Title: Subcellular compartment assignments of proteins in human U-2 OS osteosarcoma cells by differential centrifugation and DIA mass spectrometry (1 to 240 of 4081)

U-2 OS osteosarcoma cells were gently lysed and the lysate was separated by differential ultracentrifugation into a series of fractions, each analysed by label-free data-independent acquisition mass spectrometry. Proteins from the same organelle co-sediment and share a distribution profile across the fractions, so a machine-learning classifier trained on known marker proteins assigns each protein to the compartment whose profile it most resembles. These assignments are predictions and depend on how well each compartment separates in the centrifugation series.

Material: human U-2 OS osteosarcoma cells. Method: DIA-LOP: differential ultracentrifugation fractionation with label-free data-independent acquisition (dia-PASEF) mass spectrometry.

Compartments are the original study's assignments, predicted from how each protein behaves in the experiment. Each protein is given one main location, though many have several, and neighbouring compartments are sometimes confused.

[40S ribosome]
  Caprin-1 (CAPRIN1)
  T-complex protein 1 subunit gamma (CCT3)
  T-complex protein 1 subunit epsilon (CCT5)
  T-complex protein 1 subunit eta (CCT7)
  Eukaryotic translation initiation factor 3 subunit D (EIF3D)
  Eukaryotic translation initiation factor 3 subunit J (EIF3J)
  Eukaryotic translation initiation factor 5 (EIF5)
  G-protein coupled receptor-associated sorting protein 2 (GPRASP2)
  La-related protein 1 (LARP1)
  Protein LTV1 homolog (LTV1)
  Small ribosomal subunit protein eS10 (RPS10)
  Small ribosomal subunit protein uS19 (RPS15)
  Small ribosomal subunit protein uS8 (RPS15A)
  Small ribosomal subunit protein uS9 (RPS16)
  Small ribosomal subunit protein eS17 (RPS17)
  Small ribosomal subunit protein uS13 (RPS18)
  Small ribosomal subunit protein eS19 (RPS19)
  Small ribosomal subunit protein uS5 (RPS2)
  Small ribosomal subunit protein uS12 (RPS23)
  Small ribosomal subunit protein eS25 (RPS25)
  Small ribosomal subunit protein uS3 (RPS3)
  Small ribosomal subunit protein eS1 (RPS3A)
  Small ribosomal subunit protein uS7 (RPS5)
  Small ribosomal subunit protein eS8 (RPS8)
  Small ribosomal subunit protein uS4 (RPS9)
  T-complex protein 1 subunit alpha (TCP1)

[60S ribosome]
  Abl interactor 2 (ABI2)
  Afadin (AFDN) — annotated in UniProt as cell junction and adherens junction
  Angiomotin-like protein 2 (AMOTL2)
  Ankyrin-2 (ANK2)
  Anillin (ANLN)
  Rho GTPase-activating protein 12 (ARHGAP12)
  BAR/IMD domain-containing adapter protein 2 (BAIAP2)
  18S rRNA (guanine-N(7))-methyltransferase (BUD23)
  Caskin-2 (CASKIN2)
  Serine/threonine-protein kinase MRCK beta (CDC42BPB)
  Cysteine-rich protein 2 (CRIP2)
  Cytoplasmic FMR1-interacting protein 1 (CYFIP1)
  ATP-dependent RNA helicase DDX3X (DDX3X)
  Dynamin-1 (DNM1)
  Endothelial differentiation-related factor 1 (EDF1)
  FH1/FH2 domain-containing protein 1 (FHOD1)
  Peptidyl-prolyl cis-trans isomerase FKBP3 (FKBP3) — annotated in UniProt as nucleus
  Mitogen-activated protein kinase kinase kinase kinase 2 (MAP4K2)
  Target of rapamycin complex subunit LST8 (MLST8)
  C-1-tetrahydrofolate synthase, cytoplasmic (MTHFD1)
  Nucleophosmin (NPM1)
  PRKC apoptosis WT1 regulator protein (PAWR)
  PDZ domain-containing protein 11 (PDZD11)
  Peptidyl-prolyl cis-trans isomerase NIMA-interacting 4 (PIN4)
  Plakophilin-3 (PKP3)
  1-phosphatidylinositol 4,5-bisphosphate phosphodiesterase beta-3 (PLCB3)
  Proline and serine-rich protein 2 (PROSER2)
  Ras-associated and pleckstrin homology domains-containing protein 1 (RAPH1)
  Large ribosomal subunit protein uL16 (RPL10)
  Large ribosomal subunit protein uL1 (RPL10A)
  Large ribosomal subunit protein uL5 (RPL11)
  Large ribosomal subunit protein uL11 (RPL12)
  Large ribosomal subunit protein eL13 (RPL13)
  Large ribosomal subunit protein uL13 (RPL13A)
  Large ribosomal subunit protein eL15 (RPL15)
  Large ribosomal subunit protein uL22 (RPL17)
  Large ribosomal subunit protein eL18 (RPL18)
  Large ribosomal subunit protein eL20 (RPL18A)
  Large ribosomal subunit protein eL19 (RPL19)
  Large ribosomal subunit protein eL21 (RPL21)
  Large ribosomal subunit protein eL22 (RPL22)
  Large ribosomal subunit protein uL14 (RPL23)
  Large ribosomal subunit protein uL23 (RPL23A)
  Large ribosomal subunit protein eL24 (RPL24)
  Large ribosomal subunit protein uL24 (RPL26)
  Large ribosomal subunit protein eL27 (RPL27)
  Large ribosomal subunit protein uL15 (RPL27A)
  Large ribosomal subunit protein eL28 (RPL28)
  Large ribosomal subunit protein uL3 (RPL3)
  Large ribosomal subunit protein eL30 (RPL30)
  Large ribosomal subunit protein eL31 (RPL31)
  Large ribosomal subunit protein eL32 (RPL32)
  Large ribosomal subunit protein eL34 (RPL34)
  Large ribosomal subunit protein uL29 (RPL35)
  Large ribosomal subunit protein eL33 (RPL35A)
  Large ribosomal subunit protein eL36 (RPL36)
  Large ribosomal subunit protein eL42 (RPL36A)
  Ribosomal protein eL42-like (RPL36AL)
  Large ribosomal subunit protein eL43 (RPL37A)
  Large ribosomal subunit protein eL38 (RPL38)
  Large ribosomal subunit protein uL4 (RPL4)
  Large ribosomal subunit protein uL18 (RPL5)
  Large ribosomal subunit protein eL6 (RPL6)
  Large ribosomal subunit protein uL30 (RPL7)
  Large ribosomal subunit protein eL8 (RPL7A)
  Large ribosomal subunit protein uL2 (RPL8)
  Large ribosomal subunit protein uL6 (RPL9)
  Large ribosomal subunit protein uL10 (RPLP0)
  Large ribosomal subunit protein P2 (RPLP2)
  Small ribosomal subunit protein eS27 (RPS27)
  TRAF2 and NCK-interacting protein kinase (TNIK)
  Trinucleotide repeat-containing gene 6A protein (TNRC6A)
  Vacuolar protein sorting-associated protein 16 homolog (VPS16)
  Actin-binding protein WASF2 (WASF2)
  Zinc finger CCCH-type antiviral protein 1 (ZC3HAV1)

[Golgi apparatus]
  1-acyl-sn-glycerol-3-phosphate acyltransferase epsilon (AGPAT5) — annotated in UniProt as endoplasmic reticulum and nucleus
  A-kinase anchor protein 1, mitochondrial (AKAP1) — annotated in UniProt as mitochondrion
  Outer mitochondrial transmembrane helix translocase (ATAD1) — annotated in UniProt as mitochondrion and peroxisome
  Beta-1,3-galactosyltransferase 6 (B3GALT6)
  Galactosylgalactosylxylosylprotein 3-beta-glucuronosyltransferase 3 (B3GAT3)
  BCL2/adenovirus E1B 19 kDa protein-interacting protein 3-like (BNIP3L) — annotated in UniProt as nucleus and endoplasmic reticulum
  Golgi-resident adenosine 3',5'-bisphosphate 3'-phosphatase (BPNT2)
  Glycoprotein-N-acetylgalactosamine 3-beta-galactosyltransferase 1 (C1GALT1)
  C1GALT1-specific chaperone 1 (C1GALT1C1)
  Soluble calcium-activated nucleotidase 1 (CANT1)
  Chondroitin sulfate synthase 2 (CHPF)
  Carbohydrate sulfotransferase 14 (CHST14)
  Carbohydrate sulfotransferase 4 (CHST4)
  Chondroitin sulfate synthase 1 (CHSY1)
  Chondroitin sulfate N-acetylgalactosaminyltransferase 2 (CSGALNACT2)
  Protein CASP (CUX1)
  NADH-cytochrome b5 reductase 1 (CYB5R1)
  Exostosin-1 (EXT1)
  Exostosin-like 2 (EXTL2) — annotated in UniProt as endoplasmic reticulum and secreted
  Exostosin-like 3 (EXTL3)
  Glycosaminoglycan xylosylkinase (FAM20B)
  Protein FAM3A (FAM3A) — annotated in UniProt as secreted
  Protein FAM3C (FAM3C) — annotated in UniProt as secreted and cytoplasmic vesicle
  Ribitol 5-phosphate transferase FKRP (FKRP)
  FUN14 domain-containing protein 2 (FUNDC2) — annotated in UniProt as mitochondrion and nucleus
  Alpha-(1,6)-fucosyltransferase (FUT8)
  Polypeptide N-acetylgalactosaminyltransferase 1 (GALNT1)
  Polypeptide N-acetylgalactosaminyltransferase 10 (GALNT10)
  Polypeptide N-acetylgalactosaminyltransferase 14 (GALNT14)
  Polypeptide N-acetylgalactosaminyltransferase 16 (GALNT16)
  Polypeptide N-acetylgalactosaminyltransferase 2 (GALNT2)
  Polypeptide N-acetylgalactosaminyltransferase 6 (GALNT6)
  N-acetylgalactosaminyltransferase 7 (GALNT7)
  D-glucuronyl C5-epimerase (GLCE)
  Golgi apparatus protein 1 (GLG1)
  Glycosyltransferase 8 domain-containing protein 1 (GLT8D1)
  Golgin subfamily A member 2 (GOLGA2)
  Golgin subfamily A member 5 (GOLGA5)
  Golgin subfamily B member 1 (GOLGB1)
  Golgi integral membrane protein 4 (GOLIM4)
  Protein GOLM2 (GOLM2)
  Golgi reassembly-stacking protein 1 (GORASP1)
  Glucoside xylosyltransferase 2 (GXYLT2)
  Hydroxymethylglutaryl-CoA lyase, mitochondrial (HMGCL) — annotated in UniProt as mitochondrion and peroxisome
  Heparan sulfate 2-O-sulfotransferase 1 (HS2ST1)
  Gamma-interferon-inducible lysosomal thiol reductase (IFI30) — annotated in UniProt as secreted and lysosome
  ER lumen protein-retaining receptor 3 (KDELR3)
  Uncharacterized protein KIAA2013 (KIAA2013)
  Xylosyl- and glucuronyltransferase LARGE1 (LARGE1)
  Lysosomal acid lipase/cholesteryl ester hydrolase (LIPA) — annotated in UniProt as lysosome
  Mannosyl-oligosaccharide 1,2-alpha-mannosidase IA (MAN1A1)
  Mannosyl-oligosaccharide 1,2-alpha-mannosidase IB (MAN1A2)
  Endoplasmic reticulum mannosyl-oligosaccharide 1,2-alpha-mannosidase (MAN1B1) — annotated in UniProt as endoplasmic reticulum
  Alpha-mannosidase 2 (MAN2A1)
  Membrane-bound transcription factor site-2 protease (MBTPS2)
  Mitochondrial fission factor (MFF) — annotated in UniProt as mitochondrion and peroxisome
  Alpha-1,3-mannosyl-glycoprotein 2-beta-N-acetylglucosaminyltransferase (MGAT1)
  Alpha-1,6-mannosyl-glycoprotein 2-beta-N-acetylglucosaminyltransferase (MGAT2)
  Alpha-1,3-mannosyl-glycoprotein 4-beta-N-acetylglucosaminyltransferase B (MGAT4B)
  Unconventional myosin-Ib (MYO1B)
  Unconventional myosin-Id (MYO1D) — annotated in UniProt as cytoplasm and perikaryon
  GPI-N-acetylgalactosamine transferase PGAP4 (PGAP4)
  Protein O-linked-mannose beta-1,2-N-acetylglucosaminyltransferase 1 (POMGNT1)
  Sulfhydryl oxidase 2 (QSOX2)
  Vesicle transport protein SFT2C (SFT2D3)
  Adenosine 3'-phospho 5'-phosphosulfate transporter 1 (SLC35B2)
  GDP-fucose transporter 1 (SLC35C1)
  Solute carrier family 35 member E1 (SLC35E1)
  Zinc transporter ZIP9 (SLC39A9)
  CMP-N-acetylneuraminate-beta-galactosamide-alpha-2,3-sialyltransferase 1 (ST3GAL1)
  Transmembrane 9 superfamily member 1 (TM9SF1) — annotated in UniProt as lysosome and cytoplasmic vesicle
  Transmembrane 9 superfamily member 3 (TM9SF3)
  Transmembrane 9 superfamily member 4 (TM9SF4)
  Putative divalent cation/proton antiporter TMEM165 (TMEM165)
  Protein-tyrosine sulfotransferase 1 (TPST1)
  Protein-tyrosine sulfotransferase 2 (TPST2)
  Tsukushi (TSKU) — annotated in UniProt as secreted
  UDP-glucuronic acid decarboxylase 1 (UXS1)
  Xylosyltransferase 2 (XYLT2)
  Protein YIPF3 (YIPF3)
  Protein YIPF4 (YIPF4)
  Palmitoyltransferase ZDHHC13 (ZDHHC13)
  Palmitoyltransferase ZDHHC7 (ZDHHC7)
  Zinc finger protein-like 1 (ZFPL1)

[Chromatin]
  Activity-dependent neuroprotector homeobox protein (ADNP)
  Transcription factor Gibbin (AHDC1)
  AT-rich interactive domain-containing protein 1A (ARID1A)
  AT-rich interactive domain-containing protein 1B (ARID1B)
  AT-rich interactive domain-containing protein 2 (ARID2)
  AT-rich interactive domain-containing protein 5B (ARID5B)
  ATPase family AAA domain-containing protein 2 (ATAD2)
  ATPase family AAA domain-containing protein 5 (ATAD5)
  Serine-protein kinase ATM (ATM)
  Bromodomain adjacent to zinc finger domain protein 1A (BAZ1A)
  B-cell CLL/lymphoma 7 protein family member C (BCL7C)
  RecQ-like DNA helicase BLM (BLM)
  Biorientation of chromosomes in cell division protein 1-like 1 (BOD1L1)
  Nucleosome-remodeling factor subunit BPTF (BPTF)
  Bromodomain-containing protein 1 (BRD1)
  Bromodomain-containing protein 7 (BRD7)
  Bromodomain-containing protein 8 (BRD8)
  Calcineurin-binding protein cabin-1 (CABIN1)
  Chromobox protein homolog 8 (CBX8)
  Cell division cycle-associated protein 2 (CDCA2)
  Sororin (CDCA5)
  Chromodomain Y-like protein (CDYL)
  CCAAT/enhancer-binding protein beta (CEBPB)
  Histone H3-like centromeric protein A (CENPA)
  Centromere protein C (CENPC)
  Centromere protein F (CENPF)
  Centromere protein I (CENPI)
  Centromere protein N (CENPN)
  Centromere protein Q (CENPQ)
  Chromatin assembly factor 1 subunit A (CHAF1A)
  Chromatin assembly factor 1 subunit B (CHAF1B)
  Chromosome alignment-maintaining phosphoprotein 1 (CHAMP1)
  Chromodomain-helicase-DNA-binding protein 3 (CHD3)
  Chromodomain-helicase-DNA-binding protein 4 (CHD4)
  Chromodomain-helicase-DNA-binding protein 8 (CHD8)
  N-acylneuraminate cytidylyltransferase (CMAS)
  DNA damage-binding protein 2 (DDB2)
  Protein DEK (DEK)
  ATP-dependent RNA helicase DHX33 (DHX33)
  DNA methyltransferase 1-associated protein 1 (DMAP1)
  DNA (cytosine-5)-methyltransferase 1 (DNMT1)
  Deoxynucleotidyltransferase terminal-interacting protein 1 (DNTTIP1)
  Zinc finger protein ubi-d4 (DPF2)
  Histone-lysine N-methyltransferase EHMT1 (EHMT1)
  Histone-lysine N-methyltransferase EHMT2 (EHMT2)
  ETS-related transcription factor Elf-1 (ELF1)
  ETS-related transcription factor Elf-2 (ELF2)
  BRCA2-interacting transcriptional repressor EMSY (EMSY)
  E1A-binding protein p400 (EP400)
  Transcription factor ETV6 (ETV6)
  Histone-lysine N-methyltransferase EZH2 (EZH2)
  Fos-related antigen 2 (FOSL2)
  Forkhead box protein K2 (FOXK2)
  Forkhead box protein P1 (FOXP1)
  Forkhead box protein P4 (FOXP4)

Core ribosomal proteins, 26S proteasome subunits, lysosomal hydrolases such as cathepsin B and beta-glucuronidase, mitochondrial tRNA synthetases and peroxisomal proteins such as HSD17B4 and PEX14 fall in their expected compartments. Some calls are less convincing, for example PDZD11 grouped with the 60S ribosome, IFI30 with the Golgi and AAR2 and LANCL2 with the proteasome, which likely reflects proteins that co-sediment with large complexes or membranes of similar density rather than true residence. Proteins that shuttle between compartments, such as beta-catenin, receive a single label here.